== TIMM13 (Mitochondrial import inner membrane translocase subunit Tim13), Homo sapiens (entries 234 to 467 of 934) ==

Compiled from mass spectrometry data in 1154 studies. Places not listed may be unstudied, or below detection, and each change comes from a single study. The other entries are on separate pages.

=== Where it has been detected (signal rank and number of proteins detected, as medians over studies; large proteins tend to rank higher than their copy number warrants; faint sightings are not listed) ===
IGROV1 cells | no. 1400 of 5200 (1 study)
temporal lobe | no. 1200 of 3800 (1 study)
melanoma tumor | no. 1000 of 2700 (1 study)
ME-1 cells | no. 1500 of 5800 (1 study)
high-grade glioma | no. 1300 of 4600 (1 study)
HGEK-16 gingival keratinocytes (Homo sapiens with Aggregatibacter aphrophilus) | no. 1100 of 3300 (1 study)
JJN-3 cells | no. 1800 of 8400 (1 study)
SW620 cells | no. 1400 of 5000 (4 studies, 660 to 2700)
breast | no. 1500 of 5900 (3 studies, 1300 to 2900)
DKFZ-BT40 cells | no. 1500 of 5600 (1 study)
PC-3 and PC-3M cells | no. 1000 of 2600 (1 study)
iPSC-derived neurons | no. 1600 of 6600 (3 studies, 350 to 5100)
stem cell-derived islets | no. 1400 of 4700 (1 study)
SK-N-SH cells | no. 1200 of 3300 (1 study)
LS180 cells | no. 2100 of 11000 (1 study)
esophageal epithelium | no. 1000 of 2500 (1 study)
IMR-32 cells | no. 1100 of 3200 (1 study)
bone marrow leukemic blasts | no. 950 of 2200 (1 study)
trophectoderm-like cells | no. 1900 of 8600 (1 study)
neural stem cells | no. 1900 of 8400 (2 studies, 620 to 3100)
HGEK-16 gingival keratinocytes (Homo sapiens with Aggregatibacter actinomycetemcomitans) | no. 1200 of 3300 (1 study)
Huh7 cells (Homo sapiens with Severe acute respiratory syndrome coronavirus 2) | no. 1600 of 5900 (2 studies, 1500 to 1700)
SUIT-2 cells | no. 980 of 2300 (2 studies, 880 to 1100)
mature monocyte-derived dendritic cells (Homo sapiens with human herpesvirus 1) | no. 1300 of 3800 (1 study)
induced neurons | no. 1600 of 5900 (5 studies, 860 to 3200)
OCI-AML3 cells | no. 1500 of 5200 (2 studies, 1400 to 1600)
HaCaT cells | no. 1200 of 3200 (8 studies, middle half 1000 to 1400)
colorectal cancer organoids | no. 1600 of 6200 (3 studies, 930 to 2000)
alveolar type 2 epithelial cells | no. 1000 of 2600 (1 study)
MIA PaCa-2 cells | no. 1500 of 5200 (12 studies, middle half 1200 to 2400)
A549 cells | no. 1600 of 6300 (24 studies, middle half 900 to 2200)
DLD-1 cells | no. 1300 of 4200 (8 studies, middle half 880 to 1600)
skeletal muscle | no. 1000 of 2600 (10 studies, middle half 670 to 1500)
HPDE cells | no. 1000 of 2500 (1 study)
low-grade serous ovarian carcinoma cell lines | no. 1500 of 5500 (1 study)
HEL92.1.7 cells | no. 1600 of 5800 (1 study)
Panc 10.05 cells | no. 1500 of 5500 (1 study)
MKL-1 cells (Homo sapiens with Merkel cell polyomavirus) | no. 1300 of 3900 (1 study)
vertebra | no. 1600 of 5700 (1 study)
cerebral organoids | no. 1600 of 5700 (8 studies, middle half 1300 to 2100)
H4 cells | no. 1500 of 5100 (1 study)
HCT116 cells | no. 1500 of 5400 (30 studies, middle half 1100 to 2400)
parietal cortex | no. 1300 of 3700 (1 study)
1321N1 cells | no. 2200 of 11000 (1 study)
NCI-H1975 cells | no. 1900 of 7900 (1 study)
myotubes | no. 1100 of 2500 (1 study)
pancreatic cancer cell lines | no. 1200 of 3500 (1 study)
SD-1 cells | no. 1600 of 5700 (1 study)
AC16 cells (Homo sapiens with Severe acute respiratory syndrome coronavirus 2) | no. 1400 of 4400 (1 study)
NCI-H1650 cells | no. 1200 of 3300 (1 study)
A375 cells | no. 1700 of 6000 (12 studies, middle half 1100 to 2400)
mesenchymal stem cells | no. 1800 of 6800 (3 studies, 1600 to 4700)
aortic smooth muscle cells | no. 1600 of 5300 (1 study)
C3A cells | no. 1300 of 3400 (1 study)
DU145 cells | no. 1700 of 6200 (2 studies, 920 to 2500)
lung microvascular endothelial cells | no. 1500 of 4600 (1 study)
keratinocytes | no. 1400 of 4200 (5 studies, 1100 to 2100)
A549-ACE2 cells (Homo sapiens with Severe acute respiratory syndrome-related coronavirus) | no. 1600 of 5700 (1 study)
ChiPS4 cells | no. 1300 of 3900 (1 study)
U251 cells | no. 1600 of 5400 (3 studies, 1200 to 2600)
liver | no. 1500 of 4800 (17 studies, middle half 1000 to 2000)
P12-ICHIKAWA cells | no. 1300 of 3300 (1 study)
ECRF24 cells | no. 1300 of 3300 (1 study)
kidney | no. 1100 of 2700 (6 studies, 670 to 1800)
NIH:OVCAR-3 cells | no. 1500 of 4900 (1 study)
WaGa cells (Homo sapiens with Merkel cell polyomavirus) | no. 1400 of 4200 (1 study)
T47D cells | no. 1500 of 4800 (7 studies, 400 to 4400)
adipose-derived stem cells | no. 1200 of 3100 (1 study)
MCF-7 cells | no. 1500 of 4700 (27 studies, middle half 930 to 2100)
temporal artery | no. 1400 of 4200 (1 study)
left atrial appendage | no. 1000 of 2200 (1 study)
naive pluripotent stem cells | no. 1500 of 4300 (1 study)
MEL202 R625G-DEG cells | no. 2000 of 7900 (1 study)
myocardium | no. 1200 of 2800 (1 study)
BT-20 cells | no. 1700 of 6000 (2 studies, 780 to 2700)
LS174T cells | no. 1500 of 4700 (2 studies, 850 to 2200)
ovarian tumor | no. 1900 of 7300 (3 studies, 540 to 2300)
NBL-S cells | no. 1400 of 3900 (1 study)
proximal tubular epithelial cells | no. 1800 of 6400 (1 study)
T cells | no. 1400 of 3700 (3 studies, 1000 to 2300)
NCI-H660 cells | no. 2200 of 9500 (1 study)
peripheral blood AML blasts | no. 1700 of 5500 (1 study)
coronary artery endothelial cells | no. 1600 of 4700 (3 studies, 800 to 2800)
peripheral blood leukocytes | no. 1400 of 4100 (1 study)
AMO-1 cells | no. 1400 of 3900 (2 studies, 1400 to 1500)
myospheres | no. 1100 of 2500 (1 study)
MDA-MB-231 cells | no. 1600 of 4800 (30 studies, middle half 980 to 2300)
HPNE cells | no. 1600 of 4900 (1 study)
N/TERT keratinocytes | no. 1600 of 4700 (1 study)
OVSAHO cells | no. 1600 of 5000 (1 study)
synovial fibroblasts | no. 1500 of 4100 (2 studies, 910 to 2000)
Kasumi-1 cells | no. 1500 of 4500 (3 studies, 1100 to 2500)
HUVEC | no. 1800 of 6500 (5 studies, 750 to 2000)
QH cells | no. 1400 of 3500 (1 study)
Ramos cells | no. 1500 of 4300 (4 studies, 1100 to 1700)
transplanted colon organoids | no. 1600 of 4700 (1 study)
RKO cells | no. 1800 of 6500 (6 studies, 390 to 3200)
SK-N-SH cells (Homo sapiens with Japanese encephalitis virus) | no. 1300 of 3200 (1 study)
ovary | no. 1400 of 3600 (2 studies, 1300 to 1500)
22Rv1 cells | no. 1600 of 5100 (8 studies, middle half 980 to 1800)
organotypic epidermis | no. 1900 of 6700 (1 study)
HSMM-C3 cells | no. 1500 of 4100 (1 study)
Hep3B2.1-7 cells | no. 1900 of 6600 (1 study)
SW480 cells | no. 1900 of 6500 (7 studies, 380 to 2300)
H441 cells | no. 2000 of 7600 (3 studies, 340 to 2000)
head and neck squamous cell carcinoma tumor | no. 2200 of 9200 (1 study)
CCRF-CEM cells | no. 1400 of 3600 (1 study)
acute myeloid leukemia cells | no. 1500 of 4300 (1 study)
UT-7 cells | no. 1800 of 5900 (1 study)
neural stem cell spheroids | no. 1200 of 2600 (1 study)
brain microvascular endothelial cells | no. 1600 of 4900 (5 studies, 970 to 1800)
ML-2 cells | no. 1800 of 5800 (1 study)
ALL-SIL cells | no. 1300 of 3300 (1 study)
U2OS cells | no. 1800 of 5900 (14 studies, middle half 1400 to 2500)
LNCaP-abl cells | no. 1000 of 1900 (1 study)
neutrophils | no. 1700 of 5000 (1 study)
OCI-Ly1 cells | no. 2100 of 7900 (1 study)
KYSE-270 cells | no. 2200 of 8300 (1 study)
HUVEC-CS cells | no. 1800 of 5900 (1 study)
NCI-H292 cells | no. 1100 of 2000 (1 study)
olfactory neuroepithelial cells | no. 1300 of 2900 (1 study)
HT-1080 cells | no. 2200 of 8200 (3 studies, 1300 to 2400)
SK-MEL-147 cells | no. 2100 of 8000 (1 study)
OMM2.3 cells | no. 1400 of 3300 (1 study)
PL45 cells | no. 1200 of 2500 (1 study)
SK-N-BE(2) cells (Homo sapiens with Human alphaherpesvirus 3) | no. 1800 of 5600 (1 study)
SW48 cells | no. 1400 of 3400 (1 study)
KGN cells | no. 1500 of 4100 (3 studies, 1400 to 2600)
KARPAS-45 cells | no. 1400 of 3400 (1 study)
RPE1 cells | no. 1600 of 4600 (3 studies, 1500 to 1600)
kidney tubulointerstitium | no. 2000 of 6800 (1 study)
skull | no. 1600 of 4200 (2 studies)
pancreatic duct-like organoids | no. 1700 of 5200 (2 studies, 1400 to 2100)
SiHa cells (Homo sapiens with Human papillomavirus type 16) | no. 1500 of 3900 (1 study)
retinal pigment epithelium | no. 2000 of 7100 (1 study)
breast tumor | no. 1500 of 3700 (6 studies, 550 to 3400)
SK-N-SH cells (Homo sapiens with West Nile virus) | no. 1400 of 3200 (1 study)
imBMEP-A cells | no. 1400 of 3500 (1 study)
Caki-1 cells | no. 1300 of 2800 (2 studies, 1200 to 1300)
adipocytes | no. 1500 of 3700 (2 studies, 1400 to 1600)
exocrine pancreas | no. 1900 of 5800 (2 studies, 1400 to 2300)
dermal fibroblasts | no. 1900 of 5800 (7 studies, 770 to 4000)
NT2-D1 cells | no. 1700 of 4800 (1 study)
PeTa cells | no. 1500 of 3700 (1 study)
glioblastoma cells | no. 2000 of 6800 (4 studies, 1200 to 2800)
thymus | no. 1400 of 3100 (1 study)
TEX cells | no. 2000 of 6800 (1 study)
skin fibroblasts | no. 1700 of 4400 (5 studies, 1500 to 2300)
neuroblastoma cells | no. 1500 of 3800 (1 study)
iPS cells | no. 1600 of 4300 (3 studies, 810 to 1700)
OE33 cells | no. 1700 of 4600 (2 studies, 1500 to 1800)
C1R cells | no. 1200 of 2200 (1 study)
lentoid bodies | no. 2300 of 8700 (1 study)
bone marrow reticulocytes | no. 1000 of 1700 (1 study)
carotid artery | no. 1200 of 2200 (1 study)
HMEC-1 cells | no. 1400 of 3300 (1 study)
type 1 skeletal muscle fibers | no. 1100 of 1900 (1 study)
A549 cells (Homo sapiens with Severe acute respiratory syndrome coronavirus 2) | no. 1700 of 4500 (3 studies, 1700 to 3400)
colon | no. 1700 of 4400 (5 studies, 1000 to 2900)
A549 cells (Homo sapiens with Human adenovirus C serotype 5) | no. 1900 of 5600 (1 study)
C-33 A cells | no. 930 of 1400 (1 study)
pancreatic islets | no. 1800 of 5200 (2 studies, 1700 to 1900)
MFM223 and MDA-MB-231 cells | no. 2100 of 6900 (1 study)
cerebellum | no. 1500 of 3500 (4 studies, 1200 to 1900)
UMRC-2 cells | no. 1300 of 2400 (1 study)
Purkinje cells | no. 1500 of 3400 (1 study)
hESC-derived organoids | no. 2200 of 7200 (1 study)
SNU-423 cells | no. 2100 of 6600 (1 study)
internal thoracic artery endothelial cells | no. 1400 of 3000 (1 study)
hTERT RPE-1 cells | no. 2300 of 7800 (2 studies, 1400 to 3100)
induced regulatory T cells | no. 1500 of 3500 (1 study)
VCaP cells | no. 2100 of 6300 (2 studies, 1300 to 2800)
GAMG cells | no. 2200 of 7000 (2 studies, 2000 to 2300)
Caco-2 cells (Homo sapiens with Severe acute respiratory syndrome coronavirus 2) | no. 1800 of 5100 (4 studies, 1500 to 3100)
CD34+ bone marrow cells | no. 1700 of 4100 (1 study)
ReN-derived astrocytes | no. 1300 of 2300 (1 study)
pancreas | no. 2100 of 6300 (2 studies, 2000 to 2100)
RC-K8 cells | no. 2300 of 7800 (1 study)
naive T cells | no. 1900 of 5400 (1 study)
BJ-5ta cells | no. 2100 of 6400 (1 study)
MOLT-16 cells | no. 1500 of 3400 (1 study)
substantia nigra | no. 1900 of 5000 (2 studies, 1200 to 2600)
prostate | no. 1800 of 4700 (2 studies, 1700 to 1900)
dorsolateral prefrontal cortex | no. 1400 of 2800 (1 study)
ABC-1 cells | no. 1500 of 3300 (1 study)
hippocampal graft (Homo sapiens with Mus musculus) | no. 2300 of 7600 (1 study)
epidermis of skin equivalent | no. 1600 of 3700 (1 study)
THP-1 cells (Homo sapiens with Mycobacterium marinum) | no. 1500 of 3100 (1 study)
placenta | no. 1100 of 1600 (1 study)
medulla oblongata | no. 1400 of 2900 (1 study)
RS4;11 cells | no. 2000 of 5800 (1 study)
breast cell lines | no. 1300 of 2300 (1 study)
epidermis | no. 1300 of 2400 (2 studies, 860 to 1800)
testis | no. 2000 of 5700 (1 study)
SU-DIPGXIII cells | no. 1400 of 2600 (1 study)
oocytes | no. 1200 of 1900 (1 study)
thyroid | no. 1300 of 2200 (1 study)
DAOY cells | no. 2100 of 5900 (2 studies)
RPTEC/TERT1 cells | no. 1600 of 3300 (2 studies, 1300 to 1800)
granulosa cells | no. 1700 of 4000 (4 studies, 980 to 2100)
PEO1 cells | no. 2200 of 6300 (1 study)
Caco-2 cells | no. 1800 of 4500 (5 studies, 1000 to 3200)
hematopoietic stem cells | no. 1600 of 3500 (1 study)
differentiated neural progenitor cells | no. 2100 of 5900 (1 study)
SK-MEL-28 cells | no. 2800 of 11000 (1 study)
H4 neuroglioma cells | no. 1600 of 3500 (1 study)
LM3 cells | no. 2000 of 5300 (1 study)
kidney organoids | no. 1700 of 3800 (2 studies, 550 to 2900)
SK-MEL-239 cells | no. 1900 of 4700 (1 study)
SaOS-2 cells | no. 2000 of 5400 (2 studies, 190 to 3900)
Flp-In T-REx 293 cells | no. 2500 of 8300 (1 study)
SK-OV-3 cells | no. 1800 of 4400 (4 studies, 400 to 2700)
WM-266-4 cells | no. 1400 of 2500 (1 study)
LOUCY cells | no. 1700 of 3600 (1 study)
embryoid bodies | no. 2400 of 7200 (1 study)
perirhinal cortex | no. 1900 of 4900 (1 study)
HSB-2 cells | no. 1600 of 3300 (1 study)
PEER cells | no. 1600 of 3400 (1 study)
white matter | no. 2300 of 6900 (1 study)
pelvis | no. 2100 of 5400 (1 study)
hepatic stellate cells | no. 2200 of 6400 (1 study)
RMG-1 cells | no. 1400 of 2500 (1 study)
MDA-MB-231-LM2 cells | no. 2100 of 5600 (1 study)
Capan-2 cells | no. 1400 of 2400 (3 studies, 1000 to 1800)
circulating osteoprogenitor cells | no. 1500 of 2900 (1 study)
activated CD4+ T cells | no. 1700 of 3400 (1 study)
oral squamous cell carcinoma tissue | no. 1200 of 1700 (1 study)
skeletal muscle myotubes | no. 1700 of 3400 (2 studies, 1200 to 2100)
intracellular in epithelial cells (Pseudomonas aeruginosa with Homo sapiens) | no. 1800 of 4200 (1 study)
HepAD38 cells | no. 1900 of 4400 (1 study)
786-O cells | no. 1300 of 2200 (1 study)
BxPC-3 cells | no. 1400 of 2400 (1 study)
rectal cancer | no. 1800 of 4000 (1 study)
lung tumor | no. 1800 of 4100 (4 studies, 1200 to 2900)